**Rootletin (CROCC), Homo sapiens [Q5TZA2] (entries 1 to 213 of 640)**

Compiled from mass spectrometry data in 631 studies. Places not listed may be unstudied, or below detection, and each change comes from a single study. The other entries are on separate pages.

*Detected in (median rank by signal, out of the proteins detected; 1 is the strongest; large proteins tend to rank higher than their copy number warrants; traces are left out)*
nasal epithelium ALI culture; no. 49 of 4300 (1 study)
nasal epithelium ALI culture (Homo sapiens with Severe acute respiratory syndrome coronavirus 2); no. 51 of 4300 (1 study)
small airway; no. 43 of 2600 (1 study)
urinary bladder; no. 53 of 1600 (1 study)
lung airway cells; no. 56 of 1500 (1 study)
honeycomb cyst airway; no. 110 of 3500 (1 study)
embryoid bodies; no. 160 of 7200 (1 study)
gastric tumor tissue; no. 81 of 1500 (1 study)
air-liquid interface bronchial epithelial cultures (Homo sapiens with Rhinovirus C); no. 130 of 1900 (1 study)
BLM cells; no. 270 of 7700 (1 study)
tumor interstitial fluid; no. 150 of 2200 (1 study)
iPSC-derived retinal pigment epithelium; no. 280 of 7600 (1 study)
RCC4 cells; no. 320 of 6300 (1 study)
ventricular zone; no. 220 of 2600 (1 study)
soleus muscle; no. 350 of 5800 (1 study)
SK-MEL-147 cells; no. 420 of 8000 (1 study)
NCI-H1975 cells; no. 440 of 7900 (1 study)
451Lu cells; no. 320 of 4000 (1 study)
gastric tumor stroma; no. 220 of 1500 (1 study)
iPSC-derived neural cells; no. 570 of 8300 (1 study)
upper respiratory tract swabs (Homo sapiens with Severe acute respiratory syndrome coronavirus 2); no. 250 of 1200 (1 study)
sputum; no. 380 of 2600 (1 study)
H1299 cells; no. 660 of 7500 (2 studies, 170 to 1200)
SK-OV-3 cells; no. 510 of 4400 (2 studies, 320 to 700)
kidney organoids; no. 500 of 4200 (1 study)
ARPE-19 cells; no. 730 of 8300 (1 study)
high-grade glioma; no. 480 of 3500 (2 studies, 470 to 480)
colon submucosa/wall; no. 460 of 3000 (1 study)
foreskin fibroblasts; no. 710 of 7200 (1 study)
NCI-H2030 cells; no. 670 of 6500 (2 studies, 390 to 960)
inner limiting membrane; no. 220 of 670 (1 study)
testis; no. 550 of 3900 (2 studies, 69 to 1000)
placenta; no. 450 of 2500 (1 study)
K029A cells; no. 730 of 6600 (1 study)
tumor; no. 720 of 6200 (1 study)
nasal mucosa; no. 600 of 4000 (1 study)
cortical plate; no. 490 of 2600 (1 study)
kidney tubulointerstitium; no. 800 of 6800 (1 study)
dentate gyrus; no. 680 of 4900 (1 study)
hematopoietic stem cells; no. 580 of 3500 (1 study)
adrenal gland; no. 790 of 6300 (3 studies, 470 to 3100)
epiretinal membrane; no. 340 of 1200 (1 study)
temporal cortex; no. 690 of 4800 (2 studies, 560 to 810)
vertebra; no. 760 of 5700 (1 study)
IMR-32 cells; no. 570 of 3200 (1 study)
SK-MEL-28 cells; no. 1100 of 11000 (1 study)
SEM cells; no. 940 of 8100 (1 study)
retinal pigment epithelium; no. 900 of 7100 (1 study)
frontal lobe; no. 580 of 3000 (1 study)
SK-HEP-1 cells; no. 660 of 3600 (1 study)
alveolar type 2 epithelial cells; no. 560 of 2600 (1 study)
tonsil; no. 660 of 3600 (2 studies, 550 to 770)
pelvis; no. 820 of 5400 (1 study)
GAMG cells; no. 970 of 7400 (1 study)
skull; no. 740 of 4200 (2 studies, 670 to 810)
pheochromocytoma cells; no. 690 of 3600 (1 study)
iPSC-derived neuronal cells; no. 1000 of 7600 (1 study)
A431 cells; no. 920 of 6200 (2 studies, 180 to 1700)
A549-ACE2 cells (Homo sapiens with Severe acute respiratory syndrome-related coronavirus); no. 820 of 4800 (1 study)
imBMEP-A cells; no. 700 of 3500 (1 study)
RPE1 cells; no. 800 of 4600 (3 studies, 490 to 3000)
brain organoids (Homo sapiens with Oropouche virus); no. 870 of 5200 (1 study)
liver spheroids; no. 930 of 5900 (1 study)
JSQ-3 cells; no. 690 of 3300 (1 study)
pancreatic neuroendocrine neoplasm; no. 1000 of 7000 (1 study)
gastric cancer cell lines; no. 1100 of 7500 (1 study)
SiHa cells (Homo sapiens with Human papillomavirus type 16); no. 770 of 3900 (1 study)
liver metastasis; no. 1000 of 7000 (1 study)
PNT1A cells; no. 920 of 5300 (1 study)
RPTEC/TERT1 cells; no. 800 of 4000 (1 study)
esophagus; no. 670 of 2800 (6 studies, 360 to 3800)
heart left ventricle; no. 950 of 5500 (3 studies, 250 to 4200)
medulla oblongata; no. 690 of 2900 (1 study)
cardiac organoids; no. 1000 of 6600 (1 study)
embryonic stem cells; no. 1100 of 7200 (5 studies, 790 to 5000)
HEK293 Flp-In cells; no. 1200 of 8400 (1 study)
K562 cells; no. 1100 of 7500 (9 studies, middle half 670 to 2900)
SQ20B cells; no. 760 of 3200 (1 study)
A549 cells (Homo sapiens with Influenza A virus); no. 1200 of 8600 (3 studies, 510 to 2900)
epithelium overlying fibroblastic foci; no. 670 of 2500 (1 study)
prostate; no. 820 of 3800 (2 studies, 240 to 1400)
prefrontal cortex; no. 1300 of 8500 (1 study)
HMy2.C1R cells; no. 1200 of 7700 (1 study)
induced regulatory T cells; no. 800 of 3500 (1 study)
LNCaP AI cells; no. 1100 of 6700 (1 study)
podocytes; no. 750 of 2900 (1 study)
lung; no. 850 of 3700 (6 studies, 480 to 1900)
iPSC-derived midbrain progenitor cells; no. 1200 of 6700 (1 study)
SU.86.86 cells; no. 1300 of 7900 (1 study)
MO3.13 cells; no. 550 of 1400 (2 studies, 470 to 620)
cancer cell lines; no. 1300 of 7300 (1 study)
activated CD4+ T cells; no. 880 of 3400 (1 study)
A549 cells; no. 1300 of 7200 (13 studies, middle half 580 to 3600)
SCC61 cells; no. 880 of 3300 (1 study)
lung tumor; no. 1300 of 6600 (3 studies, 970 to 1600)
HCT116 cells; no. 1200 of 6000 (20 studies, middle half 380 to 3100)
skin tumor; no. 1300 of 6500 (1 study)
pelvis bone marrow; no. 1200 of 5500 (1 study)
meningioma; no. 720 of 2100 (1 study)
colon cancer cells; no. 1200 of 6100 (1 study)
iPSC-derived neural stem cells (Homo sapiens with Dengue virus); no. 610 of 1500 (1 study)
SKOV3-IP1 cells; no. 1300 of 6300 (1 study)
pancreatic ductal adenocarcinoma cells; no. 600 of 1400 (1 study)
neural retina; no. 460 of 810 (1 study)
synovial membrane; no. 1300 of 7000 (1 study)
germinal vesicle oocytes; no. 1300 of 6000 (1 study)
CD34+ hematopoietic stem/progenitor cells; no. 1400 of 7000 (1 study)
breast tumor; no. 1100 of 4400 (6 studies, 260 to 3400)
HEK293T cells (Homo sapiens with Human immunodeficiency virus 1); no. 460 of 800 (1 study)
meninges; no. 880 of 2800 (2 studies, 560 to 1200)
PC-3 cells; no. 1200 of 5200 (3 studies, 870 to 1300)
RKO cells; no. 1400 of 7100 (4 studies, 1200 to 2700)
bone marrow mesenchymal progenitor cells; no. 990 of 3500 (1 study)
NCI-H929 cells; no. 1600 of 8500 (1 study)
prostate cancer organoids; no. 1400 of 7100 (1 study)
ChiPS4 cells; no. 1100 of 3900 (1 study)
A549 cells (Homo sapiens with Influenza B virus); no. 1300 of 5300 (1 study)
left atrium; no. 1300 of 5300 (1 study)
hTERT RPE-1 cells; no. 1500 of 7100 (3 studies, 660 to 4800)
MEL202 R625G-DEG cells; no. 1600 of 7900 (1 study)
A1847 cells; no. 1200 of 4400 (1 study)
midbrain organoids; no. 1200 of 4400 (2 studies, 930 to 1400)
iPSC-derived cardioids; no. 1200 of 4600 (1 study)
HEK293T cells (Homo sapiens with Human immunodeficiency virus 2); no. 510 of 820 (1 study)
NT2-D1 cells; no. 1300 of 4800 (1 study)
KGN cells; no. 1200 of 4100 (1 study)
LS1034 cells; no. 1600 of 7900 (1 study)
2102Ep cells; no. 1000 of 3200 (1 study)
lentoid bodies; no. 1700 of 8700 (1 study)
GSC456 glioblastoma stem cells; no. 1500 of 7000 (1 study)
differentiated neurons; no. 1000 of 3200 (1 study)
sonicate fluid; no. 580 of 1000 (1 study)
seminal vesicle; no. 790 of 1800 (1 study)
bone marrow mesenchymal stromal cells; no. 1400 of 5800 (1 study)
PL45 cells; no. 920 of 2500 (1 study)
iPSC-derived myoblasts; no. 1400 of 5700 (1 study)
KYSE-270 cells; no. 1700 of 8300 (1 study)
HSC-6 cells; no. 1100 of 3200 (1 study)
A549-ACE2 cells (Homo sapiens with Severe acute respiratory syndrome coronavirus 2); no. 1300 of 5000 (2 studies, 780 to 1900)
left ventricle; no. 1300 of 4400 (2 studies, 990 to 1500)
colon; no. 1300 of 4300 (4 studies, 720 to 4700)
22Rv1 cells; no. 1400 of 5100 (4 studies, 870 to 2400)
H460 cells; no. 1600 of 6500 (1 study)
low-density neutrophils; no. 1100 of 3200 (1 study)
thyroid; no. 850 of 1900 (3 studies, 600 to 1400)
HUVEC-CS cells; no. 1500 of 5900 (1 study)
cerebral organoids; no. 1500 of 6100 (7 studies, 520 to 2000)
CD8+ T cells; no. 1000 of 2600 (1 study)
HaCaT cells; no. 1500 of 5800 (5 studies, 850 to 4800)
A549-ACE2 cells; no. 1400 of 4700 (2 studies, 750 to 2000)
H9 embryonic stem cells; no. 1300 of 4600 (1 study)
iPSC-derived neural stem cells (Homo sapiens with Zika virus); no. 770 of 1500 (1 study)
glomeruli; no. 1100 of 3100 (2 studies, 91 to 2100)
BeWo b30 cells; no. 1300 of 4000 (1 study)
Ishikawa cells; no. 1700 of 6800 (1 study)
mesangial cells; no. 1700 of 6800 (1 study)
KBM-7 cells; no. 1800 of 7500 (1 study)
memory T cells; no. 1500 of 5500 (1 study)
D283 Med cells; no. 2000 of 9600 (1 study)
pleura; no. 1500 of 5500 (1 study)
skull bone marrow; no. 1400 of 4300 (1 study)
bronchial epithelial cells (Homo sapiens with Severe acute respiratory syndrome coronavirus 2); no. 1500 of 5400 (1 study)
skin dermal-epidermal junction; no. 630 of 920 (1 study)
left atrial appendage; no. 970 of 2200 (1 study)
SH-SY5Y cells; no. 1800 of 7500 (12 studies, middle half 1400 to 2500)
kidney cortex; no. 1400 of 4600 (2 studies, 1000 to 1800)
MD55A3 cells; no. 1800 of 7700 (1 study)
bronchial epithelial cells (Homo sapiens with Severe acute respiratory syndrome-related coronavirus); no. 1500 of 5400 (1 study)
umbilical vein endothelial cells; no. 1400 of 4700 (2 studies, 1400 to 1500)
SaOS-2 cells; no. 1500 of 5400 (2 studies, 920 to 2200)
B cells; no. 1500 of 4900 (2 studies, 1100 to 1900)
naive T cells; no. 1600 of 5400 (1 study)
U-87 MG cells; no. 1800 of 7400 (1 study)
visceral adipose tissue; no. 1000 of 2300 (1 study)
COR-L24 cells; no. 2000 of 8500 (1 study)
WM239A cells; no. 1800 of 7200 (1 study)
skin fibroblasts; no. 1400 of 4400 (7 studies, 670 to 4300)
2-cell embryo; no. 1700 of 6100 (1 study)
BE(2)-C cells; no. 1900 of 7400 (1 study)
right atrium; no. 1600 of 5300 (1 study)
KG-1 cells; no. 1700 of 6000 (1 study)
glioblastoma cells; no. 1700 of 6400 (5 studies, 310 to 4800)
Mono-Mac-6 cells; no. 1700 of 6000 (1 study)
colon goblet cells; no. 1800 of 6800 (1 study)
dermal lymphatic endothelial cells; no. 1500 of 4600 (1 study)
white matter; no. 820 of 1400 (3 studies, 320 to 4200)
bronchial epithelial cells; no. 1600 of 5500 (1 study)
transplanted colon organoids; no. 1800 of 6700 (1 study)
SCC13 cells; no. 1500 of 4400 (1 study)
ovarian tumor; no. 1900 of 7300 (3 studies, 1000 to 3900)
3D bone model; no. 1300 of 3300 (1 study)
heart; no. 1100 of 2400 (2 studies, 830 to 1400)
valve interstitial cells; no. 2000 of 7600 (1 study)
tumor-associated macrophages; no. 1500 of 4700 (2 studies, 1500 to 1600)
Expi293F cells; no. 1300 of 3400 (1 study)
myoblasts; no. 1300 of 3400 (1 study)
N/TERT-1 keratinocytes; no. 1900 of 6900 (1 study)
pancreatic islets; no. 1700 of 5800 (2 studies, 370 to 3100)
spleen; no. 1300 of 3200 (1 study)
proximal tubular epithelial cells; no. 1800 of 6400 (1 study)
mammary xenograft tumor (Homo sapiens with Mus musculus); no. 2100 of 8100 (1 study)
urothelial cells; no. 2000 of 7500 (1 study)
epidermis; no. 1100 of 2200 (2 studies, 420 to 1800)
keratinocytes; no. 1600 of 4600 (2 studies, 200 to 3000)
pancreas; no. 1400 of 3600 (4 studies, 380 to 2900)
Ewing sarcoma cells; no. 2000 of 7300 (1 study)
urothelial cells (Homo sapiens with BK polyomavirus); no. 2100 of 7500 (1 study)
ERα-CALUX cells; no. 1600 of 4700 (1 study)
ovary; no. 1500 of 3600 (2 studies, 1100 to 1800)
kidney tubules; no. 1700 of 5000 (1 study)
neutrophils; no. 1400 of 3200 (3 studies, 1200 to 3100)
NCI-H1650 cells; no. 1400 of 3300 (1 study)
Ramos cells; no. 2000 of 6700 (2 studies, 1400 to 2600)